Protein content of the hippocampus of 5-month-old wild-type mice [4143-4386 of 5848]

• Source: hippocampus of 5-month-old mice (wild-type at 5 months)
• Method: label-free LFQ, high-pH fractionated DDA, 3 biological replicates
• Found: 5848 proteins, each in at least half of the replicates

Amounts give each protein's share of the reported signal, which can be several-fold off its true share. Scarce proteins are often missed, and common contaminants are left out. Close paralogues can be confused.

Ift22: 4.8 ppm; Paox: 4.8 ppm; Trappc14: 4.8 ppm; Erlec1: 4.8 ppm; Mul1: 4.8 ppm; Golph3: 4.8 ppm; Slc25a32: 4.8 ppm; Itgb2: 4.8 ppm; Sema4a: 4.8 ppm; Mki67: 4.7 ppm; H1f10: 4.7 ppm; Xpr1: 4.7 ppm; Il1rap: 4.7 ppm; Thoc2: 4.7 ppm; C9orf72: 4.7 ppm; Ube2r2: 4.7 ppm; Tcf25: 4.7 ppm; Wdr59: 4.7 ppm; Commd7: 4.7 ppm; Ptprg: 4.7 ppm; Tapt1: 4.7 ppm; Hk2: 4.7 ppm; Usp25: 4.7 ppm; Spcs1: 4.7 ppm; Dusp15: 4.7 ppm; Shfl: 4.7 ppm; Rpa1: 4.7 ppm; Gm2a: 4.7 ppm; Mrpl24: 4.7 ppm; Tmem143: 4.7 ppm.
Rbfox3: 4.7 ppm; Lgmn: 4.7 ppm; Hypk: 4.6 ppm; Fbxl20: 4.6 ppm; Maea: 4.6 ppm; Kcnj4: 4.6 ppm; Sema4b: 4.6 ppm; Zswim8: 4.6 ppm; Mettl26: 4.6 ppm; Gstt1: 4.6 ppm; Adcy8: 4.6 ppm; Stk3: 4.6 ppm; Tmem131: 4.6 ppm; Rbm17: 4.6 ppm; Ptpn3: 4.6 ppm; Palmd: 4.6 ppm; Lactb2: 4.6 ppm; Nenf: 4.6 ppm; Adar: 4.6 ppm; Ecsit: 4.6 ppm; Wrnip1: 4.6 ppm; Smap: 4.6 ppm; Tbc1d13: 4.6 ppm; Vkorc1l1: 4.6 ppm; Kdsr: 4.6 ppm; Hm13: 4.6 ppm; Myo1b: 4.5 ppm; Ttc9c: 4.5 ppm; Erg28: 4.5 ppm; Nars2: 4.5 ppm.
Svil: 4.5 ppm; Arrb2: 4.5 ppm; Tfcp2: 4.5 ppm; Snx32: 4.5 ppm; Epb41: 4.5 ppm; Galk2: 4.5 ppm; Dnajb2: 4.5 ppm; Nap1l5: 4.5 ppm; Osbp2: 4.5 ppm; Akap9: 4.5 ppm; Wapl: 4.5 ppm; Amacr: 4.5 ppm; Fbxo38: 4.5 ppm; Haghl: 4.4 ppm; Acp2: 4.4 ppm; Mob2: 4.4 ppm; Mfn1: 4.4 ppm; Cpne3: 4.4 ppm; Tmem38a: 4.4 ppm; Nup133: 4.4 ppm; Mdga1: 4.4 ppm; Brinp2: 4.4 ppm; Ndufaf1: 4.4 ppm; Sorcs3: 4.4 ppm; Otud7a: 4.4 ppm; Mrpl39: 4.4 ppm; Mrps28: 4.4 ppm; Cmc1: 4.4 ppm; Bmpr2: 4.4 ppm; Tbc1d10a: 4.4 ppm.
Tmem47: 4.4 ppm; Tamalin: 4.4 ppm; Tango2: 4.3 ppm; Map9: 4.3 ppm; Extl2: 4.3 ppm; Anapc5: 4.3 ppm; Dhx36: 4.3 ppm; Serpini1: 4.3 ppm; Emc4: 4.3 ppm; Rnf7: 4.3 ppm; Glipr2: 4.3 ppm; Prph: 4.3 ppm; Kcnb1: 4.3 ppm; Tcof1: 4.3 ppm; Prkag1: 4.3 ppm; Hscb: 4.3 ppm; Mast4: 4.3 ppm; Chd3: 4.3 ppm; Scg3: 4.3 ppm; Ogfrl1: 4.3 ppm; Dtnb: 4.3 ppm; Sco1: 4.3 ppm; Smad2: 4.3 ppm; Ksr2: 4.3 ppm; Nudcd2: 4.3 ppm; Zranb2: 4.3 ppm; Luc7l: 4.3 ppm; Xpnpep3: 4.3 ppm; Csmd2: 4.2 ppm; Kcna6: 4.2 ppm.
Fto: 4.2 ppm; Mib1: 4.2 ppm; Rundc3b: 4.2 ppm; Gmpr2: 4.2 ppm; Gpaa1: 4.2 ppm; Atg2a: 4.2 ppm; Pik3ca: 4.2 ppm; Spred1: 4.2 ppm; Gba1: 4.2 ppm; Slc6a4: 4.2 ppm; Prom1: 4.2 ppm; Pcdh19: 4.2 ppm; Fam120b: 4.2 ppm; Ncor2: 4.2 ppm; Scg5: 4.2 ppm; Acbd5: 4.2 ppm; Vps8: 4.2 ppm; Bnip1: 4.2 ppm; Miga2: 4.2 ppm; Ubp1: 4.2 ppm; Larp6: 4.2 ppm; Bcas2: 4.2 ppm; Wwox: 4.2 ppm; Babam1: 4.1 ppm; Fbxo7: 4.1 ppm; Ikbkb: 4.1 ppm; Edc3: 4.1 ppm; Arnt: 4.1 ppm; Sec11a: 4.1 ppm; Cdk16: 4.1 ppm.
Ncapg2: 4.1 ppm; Dner: 4.1 ppm; Bcap29: 4.1 ppm; Naprt: 4.1 ppm; Noct: 4.1 ppm; Otud7b: 4.1 ppm; Ap1s2: 4.1 ppm; Dcaf8: 4.1 ppm; Thbs4: 4.1 ppm; Sntb2: 4.1 ppm; Ntmt1: 4.1 ppm; Naaa: 4.1 ppm; Tmed4: 4.1 ppm; Mcam: 4.1 ppm; Selenom: 4.1 ppm; Heatr6: 4.1 ppm; Tmem178b: 4 ppm; Mdga2: 4 ppm; Galnt16: 4 ppm; Coa7: 4 ppm; Fhip2a: 4 ppm; Mrps26: 4 ppm; Gigyf1: 4 ppm; Fam20b: 4 ppm; Strip2: 4 ppm; Slit2: 4 ppm; Dus3l: 4 ppm; Tph2: 4 ppm; Herc2: 4 ppm; Fig4: 4 ppm.
Rgs9: 4 ppm; Cntn3: 4 ppm; Pianp: 4 ppm; Cntnap5a: 4 ppm; Abcb10: 4 ppm; Pik3r2: 4 ppm; Mfsd4a: 4 ppm; Hspb1: 4 ppm; Saraf: 4 ppm; Man2a2: 4 ppm; Hdac4: 4 ppm; Tiam2: 4 ppm; Ptpn2: 4 ppm; Kcnab1: 4 ppm; Pkn1: 4 ppm; Urb2: 4 ppm; Bsdc1: 3.9 ppm; Mars2: 3.9 ppm; Magi3: 3.9 ppm; Trappc2l: 3.9 ppm; Ddn: 3.9 ppm; Gns: 3.9 ppm; Rbm15: 3.9 ppm; Ppcs: 3.9 ppm; Psmg2: 3.9 ppm; Tstd3: 3.9 ppm; Sh3pxd2a: 3.9 ppm; Slc9a7: 3.9 ppm; Parl: 3.9 ppm; Wdr81: 3.9 ppm.
Castor2: 3.9 ppm; Ccs: 3.9 ppm; Pcm1: 3.9 ppm; Bpnt2: 3.9 ppm; Amdhd2: 3.9 ppm; Prkci: 3.9 ppm; Chaf1a: 3.9 ppm; Fxn: 3.9 ppm; Selenoo: 3.9 ppm; Hap1: 3.9 ppm; Pcyt1a: 3.9 ppm; Ears2: 3.8 ppm; Polr2a: 3.8 ppm; Tle5: 3.8 ppm; Garem1: 3.8 ppm; Enpp2: 3.8 ppm; Wasf2: 3.8 ppm; Gspt2: 3.8 ppm; Abhd4: 3.8 ppm; B630019K06Rik: 3.8 ppm; Dglucy: 3.8 ppm; Tab1: 3.8 ppm; Tyro3: 3.8 ppm; Nr3c1: 3.8 ppm; Ppfia1: 3.8 ppm; 1810009N02Rik: 3.8 ppm; Fads1: 3.8 ppm; Mertk: 3.8 ppm; Jak1: 3.8 ppm; Nemf: 3.8 ppm.
Fez1: 3.8 ppm; Myrip: 3.8 ppm; Sec61g: 3.8 ppm; Samhd1: 3.8 ppm.